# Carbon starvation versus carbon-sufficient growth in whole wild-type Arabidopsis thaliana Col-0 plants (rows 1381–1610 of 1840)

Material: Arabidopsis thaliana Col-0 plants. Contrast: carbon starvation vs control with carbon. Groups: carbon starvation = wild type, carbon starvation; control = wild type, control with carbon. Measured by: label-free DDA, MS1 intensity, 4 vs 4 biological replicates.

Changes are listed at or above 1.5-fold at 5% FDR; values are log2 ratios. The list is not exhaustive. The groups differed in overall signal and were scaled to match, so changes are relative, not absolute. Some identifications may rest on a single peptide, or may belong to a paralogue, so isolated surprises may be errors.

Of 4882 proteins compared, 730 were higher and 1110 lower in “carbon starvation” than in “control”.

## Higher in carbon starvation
Vesicle transport v-SNARE 11 (VTI11): +0.6, 4/4 agree; Glucuronokinase 1 (GLCAK1): +0.6, 4/4 agree; Acetamidase/Formamidase family protein (At4g37550): +0.6, 4/4 agree; NADH-cytochrome b5 reductase-like protein (CBR2): +0.6, 4/4 agree; 12-oxophytodienoate reductase 3 (OPR3): +0.6, 4/4 agree; Root System Architecture 1 (At4g28410): +0.6, 4/4 agree; ATP-dependent RNA helicase DEAH13 (FAS4): +0.6, 4/4 agree; NADPH-dependent aldehyde reductase-like protein, chloroplastic (At3g03980): +0.6, 4/4 agree; Protein ACTIVITY OF BC1 COMPLEX KINASE 3, chloroplastic (ABC1K3): +0.6, 4/4 agree; Soluble inorganic pyrophosphatase 6, chloroplastic (PPA6): +0.6, 4/4 agree; Anthranilate synthase alpha subunit 2, chloroplastic (ASA2): +0.6, 4/4 agree; Protein-L-isoaspartate O-methyltransferase 1 (PIMT1): +0.6, 4/4 agree; Cytochrome b561 and DOMON domain-containing protein At3g07570 (At3g07570): +0.6, 4/4 agree; ABC transporter I family member 21 (ABCI21): +0.6, 4/4 agree; Tropinone reductase homolog At2g29330 (TRI): +0.6, 4/4 agree; MD-2-related lipid recognition domain-containing protein / ML domain-containing protein (At3g11780): +0.6, 4/4 agree; Protein CENTRORADIALIS-like (CEN): +0.6, 4/4 agree; Fasciclin-like arabinogalactan protein 1 (FLA1): +0.6, 4/4 agree; Cytochrome P450 89A9 (CYP89A9): +0.6, 4/4 agree; Tripeptidyl-peptidase 2 (TPP2): +0.6, 4/4 agree; Enoyl-[acyl-carrier-protein] reductase [NADH], chloroplastic (MOD1): +0.6, 4/4 agree; Early nodulin-like protein 9 (ENODL9): +0.6, 4/4 agree; EMBRYO DEFECTIVE 2799 (At2g39080): +0.6, 4/4 agree; DNA repair RAD52-like protein 1, mitochondrial (RAD52-1): +0.6, 4/4 agree; Glycerol kinase (GLPK): +0.6, 4/4 agree; Arginase 1, mitochondrial (ARGAH1): +0.6, 4/4 agree; Semialdehyde dehydrogenase family protein (At1g14810): +0.6, 4/4 agree; Glutathione S-transferase F8, chloroplastic (GSTF8): +0.6, 4/4 agree; Putative WEB family protein At4g17210 (At4g17210): +0.6, 4/4 agree.
Aminopeptidase P2 (APP2): +0.6, 4/4 agree; (thale cress) hypothetical protein (At5g42770): +0.6, 4/4 agree; PI-PLC X domain-containing protein At5g67130 (At4g36945): +0.6, 4/4 agree; Probable alpha,alpha-trehalose-phosphate synthase [UDP-forming] 11 (TPS11): +0.6, 4/4 agree; Peroxiredoxin-2F, mitochondrial (PRXIIF): +0.6, 4/4 agree; Phosphoinositide phospholipase C 7 (PLC7): +0.6, 4/4 agree; Allene oxide cyclase 4, chloroplastic (AOC4): +0.6, 4/4 agree; Large ribosomal subunit protein uL22c (rpl22): +0.6, 4/4 agree; Adenylosuccinate synthetase, chloroplastic (PURA): +0.6, 4/4 agree; 4-coumarate--CoA ligase-like 7 (4CLL7): +0.6, 4/4 agree; Anthranilate synthase beta subunit 1, chloroplastic (ASB1): +0.6, 4/4 agree; Probable N-acetyl-gamma-glutamyl-phosphate reductase, chloroplastic (At2g19940): +0.6, 4/4 agree; Coproporphyrinogen-III oxidase 1, chloroplastic (CPX1): +0.6, 4/4 agree; Aldo/keto reducatase family protein (At1g04420): +0.6, 4/4 agree; Uncharacterized protein (At5g19050): +0.6, 4/4 agree; Thioredoxin-like protein CXXS1 (CXXS1): +0.6, 4/4 agree; Glycine cleavage system H protein 3, mitochondrial (GDH3): +0.6, 4/4 agree; Probable carboxylesterase 13 (CXE13): +0.6, 4/4 agree; N-(5'-phosphoribosyl)anthranilate isomerase 1, chloroplastic (PAI1): +0.6, 4/4 agree; Pulmonary surfactant-associated protein B (At3g51730): +0.6, 4/4 agree; Amidase family protein (At5g07360): +0.6, 4/4 agree; Small ribosomal subunit protein uS19c (rps19): +0.6, 4/4 agree; Putative protease Do-like 11, mitochondrial (DEGP11): +0.6, 4/4 agree; Probable methyltransferase PMT26 (At5g64030): +0.6, 4/4 agree; D-3-phosphoglycerate dehydrogenase 1, chloroplastic (PGDH1): +0.6, 4/4 agree; Peptidyl-prolyl cis-trans isomerase CYP19-1 (CYP19-1): +0.6, 4/4 agree; Probable histone-arginine methyltransferase 1.3 (PRMT13): +0.6, 4/4 agree; Large ribosomal subunit protein uL16y (RPL10B): +0.6, 4/4 agree; Protochlorophyllide reductase B, chloroplastic (PORB): +0.6, 4/4 agree.
Protein AIG2 C (AIG2C): +0.6, 4/4 agree; Uncharacterized protein At2g37660, chloroplastic (At2g37660): +0.6, 4/4 agree; (thale cress) hypothetical protein (At1g03030): +0.6, 4/4 agree; Acetylornithine deacetylase (At4g17830): +0.6, 4/4 agree.

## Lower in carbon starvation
Thiohydroximate-O-sulfate sulfur/sulfate-lyase (nitrile-forming) NSP4 (NSP4): -1.0, 4/4 agree; At1g65020 (At1g65020): -1.0, 4/4 agree; Eukaryotic translation initiation factor 2A (At1g73180): -1.0, 4/4 agree; Protein ROOT HAIR DEFECTIVE 3 (RHD3): -1.0, 4/4 agree; Synaptotagmin-1 (SYT1): -1.0, 4/4 agree; Nascent polypeptide-associated complex subunit alpha-like protein 5 (At1g33040): -1.0, 4/4 agree; Dirigent protein 14 (DIR14): -1.0, 4/4 agree; Protein EMSY-LIKE 3 (EML3): -1.0, 3/3 agree; Developmentally-regulated G-protein 1 (DRG1): -1.0, 4/4 agree; Lysine--tRNA ligase, cytoplasmic (At3g11710): -1.0, 4/4 agree; At1g10590/F20B24_1 (At1g10590): -1.0, 4/4 agree; Dehydrin ERD14 (ERD14): -1.0, 4/4 agree; Eukaryotic translation initiation factor 2 subunit beta (EIF2B): -1.0, 4/4 agree; Photosystem II reaction center protein H (psbH): -1.0, 4/4 agree; 4-hydroxy-3-methylbut-2-enyl diphosphate reductase, chloroplastic (ISPH): -1.0, 4/4 agree; Photosystem I reaction center subunit XI, chloroplastic (PSAL): -1.0, 4/4 agree; Eukaryotic translation initiation factor 2 subunit alpha homolog (At2g40290): -1.0, 4/4 agree; Probable xyloglucan endotransglucosylase/hydrolase protein 8 (XTH8): -1.0, 4/4 agree; Photosystem I reaction center subunit III, chloroplastic (PSAF): -1.0, 4/4 agree; outer envelope protein 7.2, outer envelope protein 6 (AT3G63160.1): -1.0, 4/4 agree; Glutaredoxin-like protein (At4g08280): -1.0, 4/4 agree; Histone deacetylase HDT1 (HDT1): -1.0, 4/4 agree; H/ACA ribonucleoprotein complex subunit 4 (CBF5): -1.0, 4/4 agree; Vacuolar-sorting protein BRO1 (BRO1): -1.0, 4/4 agree; Glucose-1-phosphate adenylyltransferase large subunit 3, chloroplastic (APL3): -1.0, 4/4 agree; Early nodulin-like protein 19 (ENODL19): -1.0, 4/4 agree.
E3 ubiquitin-protein ligase KEG (KEG): -1.0, 4/4 agree; Probable inactive ATP-dependent zinc metalloprotease FTSHI 2, chloroplastic (FTSHI2): -1.0, 4/4 agree; Protein CANDIDATE G-PROTEIN COUPLED RECEPTOR 7 (CAND7): -0.9, 4/4 agree; Peroxidase 45 (PER45): -0.9, 4/4 agree; Clathrin light chain 2 (CLC2): -0.9, 4/4 agree; Pumilio homolog 24 (APUM24): -0.9, 3/3 agree; Histone deacetylase complex subunit SAP18 (At2g45640): -0.9, 4/4 agree; AT5G23890 protein (At5g23890): -0.9, 4/4 agree; Adenylyltransferase and sulfurtransferase MOCS3 (MOCS3): -0.9, 4/4 agree; Cytochrome b6 (petB): -0.9, 4/4 agree; Protein disulfide-isomerase 5-1 (PDIL5-1): -0.9, 4/4 agree; F-actin-capping protein subunit alpha (At3g05520): -0.9, 4/4 agree; Zinc finger CCCH domain-containing protein 24 (At2g28450): -0.9, 4/4 agree; Probable ribosome-binding factor A, chloroplastic (At4g34730): -0.9, 4/4 agree; rRNA (cytosine-C(5))-methyltransferase NOP2C (NOP2C): -0.9, 4/4 agree; Cell differentiation protein RCD1 homolog (At3g20800): -0.9, 4/4 agree; Outer envelope pore protein 16-1, chloroplastic (OEP161): -0.9, 4/4 agree; Eukaryotic translation initiation factor isoform 4G-1 (EIF(ISO)4G1): -0.9, 4/4 agree; Protein Iojap, chloroplastic (IJ): -0.9, 4/4 agree; Sm-like protein LSM4 (LSM4): -0.9, 4/4 agree; (thale cress) hypothetical protein (At1g24610): -0.9, 4/4 agree; Oxysterol-binding protein-related protein 3B (ORP3B): -0.9, 4/4 agree; (thale cress) hypothetical protein (At5g09270): -0.9, 4/4 agree; Dicarboxylate transporter 1, chloroplastic (DIT1): -0.9, 4/4 agree; CDK5RAP3 protein homolog (At5g06830): -0.9, 4/4 agree; Protein transport protein Sec61 subunit beta (At5g60460): -0.9, 4/4 agree.
Berberine bridge enzyme-like 3 (FOX1): -0.9, 4/4 agree; Cytosolic sulfotransferase 17 (SOT17): -0.9, 4/4 agree; At2g15240/F15A23.2 (At2g15240): -0.9, 4/4 agree; Xyloglucan endotransglucosylase/hydrolase protein 4 (XTH4): -0.9, 4/4 agree; 110 kDa U5 small nuclear ribonucleoprotein component CLO (CLO): -0.9, 4/4 agree; Carotenoid 9,10(9',10')-cleavage dioxygenase 1 (CCD1): -0.9, 4/4 agree; Oligouridylate-binding protein 1C (UBP1C): -0.9, 4/4 agree; Probable tRNA N6-adenosine threonylcarbamoyltransferase, mitochondrial (GCP1): -0.9, 4/4 agree; Cytochrome P450 84A1 (CYP84A1): -0.9, 4/4 agree; Photosystem I reaction center subunit VI-2, chloroplastic (PSAH2): -0.9, 4/4 agree; Ribosomal protein L7Ae/L30e/S12e/Gadd45 family protein (At4g12600): -0.9, 4/4 agree; D-aminoacyl-tRNA deacylase (At4g18460): -0.9, 4/4 agree; AP-2 complex subunit alpha-2 (ALPHAC-AD): -0.9, 4/4 agree; Exportin-1/Importin-beta-like domain-containing protein (At1g12930): -0.9, 4/4 agree; Tyrosine--tRNA ligase 1, cytoplasmic (At2g33840): -0.9, 4/4 agree; Protein KINESIN LIGHT CHAIN-RELATED 2 (KLCR2): -0.9, 4/4 agree; GTPase ERA-like, chloroplastic (At5g66470): -0.9, 4/4 agree; Flavonol 3-O-glucosyltransferase UGT71C1 (UGT71C1): -0.9, 4/4 agree; Germin-like protein subfamily 3 member 3 (GER3): -0.9, 4/4 agree; Photosystem I iron-sulfur center (psaC): -0.9, 4/4 agree; S-adenosylmethionine synthase 2 (SAM2): -0.9, 4/4 agree; Probable Ufm1-specific protease (At3g48380): -0.9, 3/3 agree; Protein farnesyltransferase subunit beta (FTB): -0.9, 4/4 agree; Early nodulin-like protein 8 (ENODL8): -0.9, 4/4 agree; 187-kDa microtubule-associated protein AIR9 (AIR9): -0.9, 4/4 agree; Photosystem II CP43 reaction center protein (psbC): -0.9, 4/4 agree.
peptidyl-tRNA hydrolase (At5g16870): -0.9, 4/4 agree; Pyridoxal 5'-phosphate synthase subunit PDX1.3 (PDX13): -0.9, 4/4 agree; Nucleoid-associated protein At4g30620, chloroplastic (At4g30620): -0.9, 4/4 agree; Photosystem I P700 chlorophyll a apoprotein A2 (psaB): -0.9, 4/4 agree; SNF1-related protein kinase catalytic subunit alpha KIN11 (KIN11): -0.9, 4/4 agree; Rhodanese-like/PpiC domain-containing protein 12, chloroplastic (At5g19370): -0.9, 4/4 agree; Photosystem I reaction center subunit II-1, chloroplastic (psaD1): -0.9, 4/4 agree; Eukaryotic peptide chain release factor subunit 1-1 (ERF1-1): -0.9, 4/4 agree; CO(2)-response secreted protease (CRSP): -0.9, 4/4 agree; Rhomboid-like protein 15 (RBL15): -0.9, 4/4 agree; Uncharacterized protein At2g42320 (At2g42320): -0.9, 4/4 agree; Alpha/beta-Hydrolases superfamily protein (At2g18245): -0.9, 3/3 agree; Photosystem I reaction center subunit N, chloroplastic (PSAN): -0.9, 4/4 agree; Pentatricopeptide repeat-containing protein At2g15690, mitochondrial (PCMP-H66): -0.9, 4/4 agree; RNA-binding protein CP33, chloroplastic (CP33): -0.9, 4/4 agree; Cytochrome c-2 (CYTC-2): -0.9, 3/3 agree; Protein TIC 214 (TIC214): -0.9, 4/4 agree; GrpE protein homolog 2, mitochondrial (Mge2): -0.9, 4/4 agree; LRR receptor-like serine/threonine-protein kinase IOS1 (IOS1): -0.9, 4/4 agree; (thale cress) hypothetical protein (At2g35605): -0.9, 4/4 agree; Protein disulfide-isomerase 5-2 (PDIL5-2): -0.9, 4/4 agree; Putative RNA-binding protein (At3g07810): -0.9, 4/4 agree; (thale cress) hypothetical protein (At1g04340): -0.9, 4/4 agree; KDEL-tailed cysteine endopeptidase CEP3 (CEP3): -0.9, 4/4 agree; Dolichyl-diphosphooligosaccharide--protein glycosyltransferase subunit 2 (RPN2): -0.9, 4/4 agree; 10 kDa chaperonin 1, chloroplastic (CPN10-1): -0.9, 4/4 agree.
ER membrane protein complex subunit 4 (At5g10780): -0.9, 4/4 agree; Protein STRICTOSIDINE SYNTHASE-LIKE 8 (SSL8): -0.9, 4/4 agree; At4g34412 (At4g34412): -0.9, 4/4 agree; Chlorophyll a-b binding protein CP29.2, chloroplastic (LHCB4.2): -0.9, 4/4 agree; AT4g12340/T4C9_180 (At4g12340): -0.9, 4/4 agree; NO-associated protein 1, chloroplastic/mitochondrial (NOA1): -0.9, 4/4 agree; Uncharacterized protein At5g46420 (At5g46420): -0.9, 4/4 agree; Serine/threonine-protein kinase STY8 (STY8): -0.9, 4/4 agree; Asparagine synthetase [glutamine-hydrolyzing] 2 (ASN2): -0.9, 4/4 agree; Ras-related protein RABG3f (RABG3F): -0.9, 4/4 agree; Eukaryotic initiation factor 4A-3 (TIF4A-3): -0.9, 4/4 agree; Signal recognition particle subunit SRP72 (At1g67680): -0.9, 4/4 agree; DNA replication licensing factor MCM2 (MCM2): -0.9, 4/4 agree; Cell division protein FtsZ homolog 2-1, chloroplastic (FTSZ2-1): -0.9, 4/4 agree; ATP-citrate synthase alpha chain protein 2 (ACLA-2): -0.9, 4/4 agree; tetratricopeptide repeat 4 (AT1G04530.1): -0.9, 4/4 agree; light-harvesting chlorophyll-protein complex II subunit B1, LIGHT-HARVESTING CHLOROPHYLL-PROTEIN COMPLEX II SUBUNIT B1 (AT2G34430.1): -0.9, 4/4 agree; Clustered mitochondria protein (FMT): -0.9, 4/4 agree; Uncharacterized protein At3g62530 (At3g62530): -0.9, 4/4 agree; Eukaryotic translation initiation factor 3 subunit A (TIF3A1): -0.9, 4/4 agree; Arginine-specific demethylase JMJ22 (JMJ22): -0.9, 2/2 agree; Uncharacterized protein (At4g03150): -0.9, 4/4 agree; Bet1-like protein At4g14600 (At4g14600): -0.9, 4/4 agree; Clathrin interactor EPSIN 1 (EPSIN1): -0.9, 4/4 agree; Very-long-chain enoyl-CoA reductase (ECR): -0.9, 4/4 agree; Ras-related protein RABA2a (RABA2A): -0.9, 4/4 agree.
Ubiquitin-conjugating enzyme family protein (At1g51730): -0.9, 4/4 agree; Acid phosphatase (At4g29270): -0.9, 4/4 agree; Plant intracellular Ras-group-related LRR protein 9 (PIRL9): -0.9, 4/4 agree; Putative transferase At1g60990, chloroplastic (At1g60990): -0.9, 4/4 agree; Chaperone protein ClpB3, chloroplastic (CLPB3): -0.9, 4/4 agree; Peroxisomal membrane protein PEX14 (PEX14): -0.9, 4/4 agree; Exocyst complex component SEC10a (SEC10a): -0.9, 3/3 agree; HXXXD-type acyl-transferase family protein (At3g50270): -0.9, 4/4 agree; S-adenosyl-L-methionine-dependent methyltransferases superfamily protein (At1g55450): -0.8, 4/4 agree; E3 ubiquitin-protein ligase ATL6 (ATL6): -0.8, 4/4 agree; Protein RAE1 (RAE1): -0.8, 4/4 agree; (thale cress) hypothetical protein (At5g24165): -0.8, 4/4 agree; Flavonol-3-O-rhamnosyltransferase (UGT78D1): -0.8, 4/4 agree; Conserved oligomeric Golgi complex subunit 7 (COG7): -0.8, 4/4 agree; Uncharacterized protein (At1g20430): -0.8, 3/3 agree; Pulmonary surfactant-associated protein B (At5g01800): -0.8, 4/4 agree; High mobility group B protein 1 (HMGB1): -0.8, 2/2 agree; DNL-type domain-containing protein (At1g68730): -0.8, 4/4 agree; Protein-lysine N-methyltransferase At3g58470 (At3g58470): -0.8, 4/4 agree; Endoplasmic reticulum transmembrane protein (At1g48440): -0.8, 4/4 agree; 4-hydroxy-3-methylbut-2-en-1-yl diphosphate synthase (ferredoxin), chloroplastic (ISPG): -0.8, 4/4 agree; Probable inactive shikimate kinase like 2, chloroplastic (SKL2): -0.8, 4/4 agree; Putative clathrin assembly protein At2g25430 (At2g25430): -0.8, 4/4 agree; Pescadillo homolog (PES): -0.8, 2/2 agree; Phragmoplastin DRP1C (DRP1C): -0.8, 4/4 agree; Polyprotein of EF-Ts, chloroplastic (PETs): -0.8, 4/4 agree.
Protein S-acyltransferase 24 (PAT24): -0.8, 4/4 agree; Exocyst complex component SEC6 (SEC6): -0.8, 4/4 agree; NEDD8-conjugating enzyme Ubc12 (RCE1): -0.8, 4/4 agree; AT5G64420.1: -0.8, 4/4 agree; Stearoyl-[acyl-carrier-protein] 9-desaturase 4, chloroplastic (S-ACP-DES4): -0.8, 4/4 agree; Calcium-binding protein CML42 (CML42): -0.8, 4/4 agree; NADPH--cytochrome P450 reductase 2 (ATR2): -0.8, 4/4 agree; Dynamin-2B (DRP2B): -0.8, 4/4 agree; Cytochrome-c oxidase/ electron carrier (At4g21105): -0.8, 4/4 agree; Vesicle-associated protein 1-1 (PVA11): -0.8, 4/4 agree; Uncharacterized protein (At3g53560): -0.8, 4/4 agree; SVB-like (At1g09310): -0.8, 4/4 agree.